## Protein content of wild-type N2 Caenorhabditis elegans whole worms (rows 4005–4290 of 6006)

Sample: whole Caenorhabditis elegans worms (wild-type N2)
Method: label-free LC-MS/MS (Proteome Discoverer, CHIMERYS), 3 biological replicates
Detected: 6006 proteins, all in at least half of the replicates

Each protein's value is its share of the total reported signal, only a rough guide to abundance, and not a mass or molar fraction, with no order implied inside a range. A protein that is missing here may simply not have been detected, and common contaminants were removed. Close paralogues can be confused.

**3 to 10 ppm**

| symbol | protein |
| --- | --- |
| abhd-3.1 | Hydrolase_4 domain-containing protein |
| abhd-3.2 | Protein abhd-3.2 |
| aho-3 | Alpha/beta hydrolase domain-containing protein aho-3 |
| algn-13 | N-acetylglucosaminyldiphosphodolichol N-acetylglucosaminyltransferase |
| alh-11 | Aldedh domain-containing protein |
| aps-3 | Clat_adaptor_s domain-containing protein |
| arr-1 | Beta-arrestin arr-1 |
| attf-6 | AT hook Transcription Factor family |
| atx-3 | Ataxin-3 homolog |
| avr-15 | Neur_chan_memb domain-containing protein |
| B0001.2 | Uncharacterized protein |
| B0041.8 | Plus3 domain-containing protein |
| B0261.6 | DUF4015 domain-containing protein |
| B0303.11 | Solute carrier family 12 protein B0303.11 |
| B0546.4 | Protein yippee-like B0546.4 |
| bed-1 | BED-type domain-containing protein |
| bpl-1 | BPL/LPL catalytic domain-containing protein |
| bus-5 | NAD(P)-bd_dom domain-containing protein |
| C01B10.6 | EGF-like domain-containing protein |
| C01G5.5 | Aldo_ket_red domain-containing protein |
| C01G6.3 | Lipoprotein |
| C04F12.1 | Piwi domain-containing protein |
| C04G6.4 | Protein TIC |
| C05C10.2 | AAA_12 domain-containing protein |
| C08F8.2 | ATP-dependent RNA helicase SUV3 homolog, mitochondrial |
| C09B8.4 | Transmembrane protein 53-like |
| C17E4.20 | HOOK domain-containing protein |
| C18H7.1 | VWFA domain-containing protein |
| C33F10.12 | Phosphate carrier protein, mitochondrial |
| C34H4.2 | Hyphal_reg_CWP domain-containing protein |
| C37H5.13 | Acyl-CoA thioesterase II |
| C38H2.2 | Glycoprotein-N-acetylgalactosamine 3-beta-galactosyltransferase 1 |
| C39H7.4 | MARVEL domain-containing protein |
| C44E12.1 | M20_dimer domain-containing protein |
| C47E12.2 | ADP/ATP translocase |
| C49A1.10 | MARVEL domain-containing protein |
| C49A9.6 | FHA domain-containing protein |
| C55A6.6 | C-factor |
| C56C10.7 | Probable trafficking protein particle complex subunit 13 homolog |
| calu-2 | CALUmenin (Calcium-binding protein) homolog |
| catp-7 | Cation-transporting ATPase |
| ccm-3 | Programmed cell death protein 10 homolog |
| CELE_D1069.3 | COP9 signalosome complex subunit 3 |
| CELE_D2023.6 | ABC1 domain-containing protein |
| CELE_F08F1.4 | C6 domain-containing protein |
| CELE_F14H3.6 | Non-structural maintenance of chromosomes element 4 |
| CELE_F17C11.11 | Uncharacterized protein |
| CELE_F17C11.4 | OB domain-containing protein |
| CELE_F20D6.5 | CHK domain-containing protein |
| CELE_F25H8.2 | H/ACA ribonucleoprotein complex non-core subunit NAF1 |
| CELE_F28H1.4 | MARVEL domain-containing protein |
| CELE_F35H10.6 | Spindle and kinetochore-associated protein 2 |
| CELE_F39H11.1 | BCNT-C domain-containing protein |
| CELE_F40F8.5 | Filaggrin-like |
| CELE_F41D9.2 | DOMON domain-containing protein |
| CELE_F48E8.4 | MRH domain-containing protein |
| CELE_F52E4.5 | Fucose-specific lectin |
| CELE_F54E4.3 | Secreted protein |
| CELE_F55D12.2 | CRAL-TRIO domain-containing protein |
| CELE_F56A8.9 | DUF148 domain-containing protein |
| CELE_H04M03.3 | NAD(P)-binding protein |
| CELE_H20J04.4 | RNA helicase |
| CELE_K02F6.7 | EF-hand domain-containing protein |
| CELE_K07F5.22 | Protein kish |
| CELE_K09E9.3 | Transcription initiation factor TFIID subunit 5 |
| CELE_R02F11.3 | ZT_dimer domain-containing protein |
| CELE_T01D3.6 | IgGFc-binding protein-like |
| CELE_T01E8.8 | BPTI/Kunitz inhibitor domain-containing protein |
| CELE_T10E9.4 | DX domain-containing protein |
| CELE_T12D8.10 | BolA family protein |
| CELE_T20F10.2 | Si:ch211-1a19.3 |
| CELE_T20F5.7 | RING-type domain-containing protein |
| CELE_T22H9.1 | rRNA biogenesis protein RRP36 |
| CELE_T23G11.1 | Transmembrane protein |
| CELE_W01A8.8 | DUF19 domain-containing protein |
| CELE_W05F2.6 | RRM domain-containing protein |
| CELE_Y105C5B.15 | Purple acid phosphatase |
| CELE_Y105E8A.21 | C2H2-type domain-containing protein |
| CELE_Y110A7A.15 | Similarity |
| CELE_Y32B12B.2 | F-box domain-containing protein |
| CELE_Y38C1AA.1 | PlsC domain-containing protein |
| CELE_Y39B6A.10 | Uncharacterized protein |
| CELE_Y39B6A.3 | Fe-S_biosyn domain-containing protein |
| CELE_Y39E4B.5 | MFS domain-containing protein |
| CELE_Y47G6A.5 | Tyrosine-protein kinase |
| CELE_Y48A6B.7 | CMP/dCMP-type deaminase domain-containing protein |
| CELE_Y48C3A.20 | tRNA pseudouridine(55) synthase |
| CELE_Y48G1C.8 | OTU domain-containing protein |
| CELE_Y50D4C.3 | Tudor domain-containing protein |
| CELE_Y50D7A.10 | ADF-H domain-containing protein |
| CELE_Y51A2D.18 | MFS domain-containing protein |
| CELE_Y53C12A.10 | tRNA-uridine aminocarboxypropyltransferase |
| CELE_Y53F4B.11 | Uncharacterized protein |
| CELE_Y54G11A.9 | Fe-S_biosyn domain-containing protein |
| CELE_Y56A3A.31 | SOSS complex subunit A homolog |
| CELE_Y57G11C.33 | Erf4 domain-containing protein |
| CELE_Y59A8B.12 | MATH domain-containing protein |
| CELE_Y65A5A.2 | Glycoprotein |
| CELE_Y76A2B.5 | Methylmalonic aciduria and homocystinuria type D protein, mitochondrial |
| CELE_Y79H2A.3 | C2H2-type domain-containing protein |
| CELE_Y87G2A.13 | Lysosomal cobalamin transporter |
| CELE_Y95D11A.1 | 39S ribosomal protein L52, mitochondrial |
| CELE_ZC204.12 | BTB domain-containing protein |
| CELE_ZK1240.2 | RING-type domain-containing protein |
| CELE_ZK430.7 | DDB1- and CUL4-associated factor 13 |
| CELE_ZK822.5 | Sodium-coupled monocarboxylate transporter 1 |
| CELE_ZK899.2 | Spirocyclase, AveC family |
| CELE_ZK973.11 | Thioredoxin domain-containing protein |
| chaf-2 | WD_REPEATS_REGION domain-containing protein |
| chn-1 | RING-type E3 ubiquitin transferase |
| cks-1 | Cyclin-dependent kinases regulatory subunit |
| clec-56 | C-type LECtin |
| clec-57 | C-type LECtin |
| clh-6 | Chloride channel protein |
| clp-2 | Calpain catalytic domain-containing protein |
| cogc-5 | Conserved oligomeric Golgi complex subunit 5 |
| col-129 | Col_cuticle_N domain-containing protein |
| col-157 | Col_cuticle_N domain-containing protein |
| col-8 | Cuticle collagen 8 |
| col-98 | Col_cuticle_N domain-containing protein |
| cox-18 | Cytochrome OXidase assembly protein |
| cpt-5 | Carn_acyltransf domain-containing protein |
| crn-4 | 3'-5' exonuclease crn-4 |
| csk-1 | Tyrosine-protein kinase csk-1 |
| cst-1 | Serine/threonine-protein kinase cst-1 |
| cus-2 | RRM domain-containing protein |
| cyb-3 | G2/mitotic-specific cyclin-B3 |
| cyc-2.2 | Probable cytochrome c 2.2 |
| cyld-1 | USP domain-containing protein |
| cyp-14a5 | CYtochrome P450 family |
| cyp-33e2 | CYtochrome P450 family |
| cyp-35a4 | CYtochrome P450 family |
| dct-11 | DAF-16/FOXO Controlled, germline Tumor affecting |
| dnj-15 | J domain-containing protein |
| dnj-28 | J domain-containing protein |
| dpff-1 | Zinc finger protein dpff-1 |
| dpy-14 | COLlagen structural |
| drd-5 | Dietary restriction down regulated |
| dscc-1 | Sister chromatid cohesion protein DCC1 |
| dus-2 | DRBM domain-containing protein |
| dve-1 | Homeobox protein dve-1 |
| eas-1 | Probable Golgi transport protein 1 |
| efhd-1 | EF HanD calcium binding protein |
| efl-1 | E2F_TDP domain-containing protein |
| ekl-4 | SWR1-complex protein 4 |
| emc-6 | ER membrane protein complex subunit 6 |
| enu-3.2 | ENhancer of Uncoordination |
| epg-7 | ATG11 domain-containing protein |
| ethe-1 | Lactamase_B domain-containing protein |
| evl-20 | ADP-ribosylation factor-like protein 2 |
| exc-5 | DH domain-containing protein |
| F26A3.7 | Uncharacterized protein F26A3.7 |
| F33D4.4 | Putative sphingolipid delta(4)-desaturase |
| F37A4.2 | Uncharacterized protein F37A4.2 |
| F45G2.10 | MIP18 family protein F45G2.10 |
| faah-3 | Amidase domain-containing protein |
| fncm-1 | FANCM (Fanconi anemia complex component M) homolog |
| fpn-1.1 | Solute carrier family 40 protein |
| gakh-1 | Protein kinase domain-containing protein |
| gfi-2 | ANK_REP_REGION domain-containing protein |
| gip-1 | Gamma-tubulin complex component |
| glna-2 | Putative glutaminase 2 |
| golg-5 | Golgin-84 |
| gpb-2 | Guanine nucleotide-binding protein subunit beta-2 |
| gpcp-2 | Putative glycerophosphocholine phosphodiesterase GPCPD1 homolog 2 |
| gst-12 | Glutathione S-Transferase |
| gsto-3 | GST N-terminal domain-containing protein |
| gtf-2h1 | General Transcription Factor homolog |
| hbs-1 | Tr-type G domain-containing protein |
| hex-2 | beta-N-acetylhexosaminidase |
| hint-3 | HIT domain-containing protein |
| hira-1 | Protein HIRA |
| hpo-12 | Mitochondrial thiamine pyrophosphate carrier |
| hpo-6 | Downstream Of DAF-16 (Regulated by DAF-16) |
| hut-1 | Yeast Homolog UDP-Gal Transporter |
| hxk-1 | Phosphotransferase |
| iars-2 | isoleucine--tRNA ligase |
| icp-1 | INCENP_ARK-bind domain-containing protein |
| ify-1 | Securin-like protein |
| immp-1 | Peptidase_S24 domain-containing protein |
| immp-2 | Mitochondrial inner membrane protease subunit 2 |
| imp-1 | IntraMembrane Protease (IMPAS) family |
| ints-13 | Protein asunder |
| ints-7 | Integrator complex subunit 7 |
| inx-16 | Innexin-16 |
| inx-2 | Innexin-2 |
| K07E1.1 | Probable inactive acireductone dioxygenase 2 |
| klc-1 | Kinesin light chain |
| kvs-5 | Ion_trans domain-containing protein |
| lag-1 | Suppressor of hairless protein homolog |
| lin-10 | Protein lin-10 |
| lin-23 | F-box domain-containing protein |
| lpd-2 | LiPid Depleted |
| lsm-1 | U6 snRNA-associated Sm-like protein LSm1 |
| lsy-13 | ING family member lsy-13 |
| luc-7L | LUC7-related splicing factor homolog |
| lys-2 | Lysozyme-like protein 2 |
| mab-20 | Semaphorin-2A |
| mans-4 | alpha-1,2-Mannosidase |
| math-20 | MATH (Meprin-associated Traf homology) domain containing |
| mdt-18 | Mediator of RNA polymerase II transcription subunit 18 |
| mdt-20 | Mediator of RNA polymerase II transcription subunit 20 |
| mec-17 | Alpha-tubulin N-acetyltransferase 1 |
| met-1 | Histone-lysine N-methyltransferase |
| mnp-1 | Matrix non-peptidase homolog 1 |
| mrpl-55 | Mitochondrial Ribosomal Protein, Large |
| nars-2 | AA_TRNA_LIGASE_II domain-containing protein |
| ndx-1 | Putative nudix hydrolase 1 |
| nfx-1 | Transcriptional repressor NF-X1 homolog |
| nit-1 | CN hydrolase domain-containing protein |
| nspg-9 | Nematode Specific Peptide family |
| nstp-10 | GDP-fucose transporter |
| nsun-4 | 5-cytosine rRNA methyltransferase nsun-4 |
| nsy-1 | Mitogen-activated protein kinase kinase kinase nsy-1 |
| nuaf-1 | Probable complex I intermediate-associated protein 30, mitochondrial |
| nxf-2 | Nuclear RNA export factor 2 |
| obr-3 | PH domain-containing protein |
| paqr-1 | Progestin and adipoQ receptor-like protein 1 |
| par-3 | Partitioning defective protein 3 |
| par-6 | Partitioning defective protein 6 |
| parg-1 | poly(ADP-ribose) glycohydrolase |
| pdp-1 | PPM-type phosphatase domain-containing protein |
| plag-15 | PhosphoLipase A2 Group |
| ppm-1.d | PPM-type phosphatase domain-containing protein |
| pqbp-1.1 | WW domain-containing protein |
| pqn-15 | Prion-like-(Q/N-rich)-domain-bearing protein |
| pqn-68 | D-aminoacyl-tRNA deacylase |
| ptc-3 | Protein patched homolog 3 |
| rab-39 | Ras-related protein rab-39 |
| rcor-1 | REST corepressor rcor-1 |
| rga-1 | Rho-GAP domain-containing protein |
| rme-6 | Receptor-mediated endocytosis protein 6 |
| rom-5 | Rhomboid domain-containing protein |
| rpap-3 | RPAP3_C domain-containing protein |
| rpom-1 | DNA-directed RNA polymerase |
| rrf-1 | RNA-directed RNA polymerase |
| rsa-2 | Regulator of spindle assembly protein 2 |
| rskd-1 | PX domain-containing protein |
| sax-2 | Fry_C domain-containing protein |
| scpl-1 | CTD small phosphatase-like protein 1 |
| sdz-27 | SKN-1 Dependent Zygotic transcript |
| sdz-8 | SKN-1 Dependent Zygotic transcript |
| sec-3 | Exocyst complex component 1 |
| sec-5 | Exocyst complex component 2 |
| sek-1 | Dual specificity mitogen-activated protein kinase kinase sek-1 |
| seld-1 | Probable selenide, water dikinase |
| set-5 | SET domain-containing protein |
| sfxn-5 | Sideroflexin-5 |
| sig-7 | Peptidyl-prolyl cis-trans isomerase sig-7 |
| sir-2.1 | NAD-dependent protein deacetylase sir-2.1 |
| slc-25a46 | SLC (SoLute Carrier) homolog |
| smg-4 | Smg4_UPF3 domain-containing protein |
| smg-9 | Nonsense-mediated mRNA decay factor SMG9 |
| spat-2 | Suppressor of PAr-Two defect |
| spn-4 | PIP-1 |
| srf-3 | UDP-galactose/UDP-N-acetylglucosamine transporter srf-3 |
| srp-1 | SERPIN domain-containing protein |
| stip-1 | Septin and tuftelin-interacting protein 1 homolog |
| swan-1 | WD_REPEATS_REGION domain-containing protein |
| swan-2 | WD_REPEATS_REGION domain-containing protein |
| syf-2 | Pre-mRNA-splicing factor syf-2 |
| T26A5.6 | UDENN domain-containing protein |
| T28D9.4 | Uncharacterized protein T28D9.4 |
| taf-4 | Transcription initiation factor TFIID subunit 4 |
| tbc-2 | TBC (Tre-2/Bub2/Cdc16) domain family |
| tbc-9 | Rab-GAP TBC domain-containing protein |
| tdc-1 | Tyrosine decarboxylase |
| tol-1 | TIR domain-containing protein |
| tpa-1 | Protein kinase C-like 1 |
| tre-5 | Trehalase |
| trpp-1 | Trafficking protein particle complex subunit |
| tsr-1 | Xpo1 domain-containing protein |
| ttc-36 | Tetratricopeptide repeat protein 36 |
| ttc-7 | TTC7_N domain-containing protein |
| ttr-27 | TransThyretin-Related family domain |
| ttr-7 | TransThyretin-Related family domain |
| unc-119 | GMP_PDE_delta domain-containing protein |
| unc-96 | CRE-UNC-96 protein |
| vav-1 | Protein vav-1 |
| wbp-11 | WW domain-binding protein wbp-11 |
| wbp-4 | U1-type domain-containing protein |
| wrb-1 | Guided entry of tail-anchored proteins factor 1 |
| xpf-1 | ERCC4 domain-containing protein |
| Y75B8A.31 | FAM172 family protein homolog Y75B8A.31 |
| ZK643.5 | Uncharacterized protein ZK643.5 |
| ZK669.3 | GILT-like protein ZK669.3 |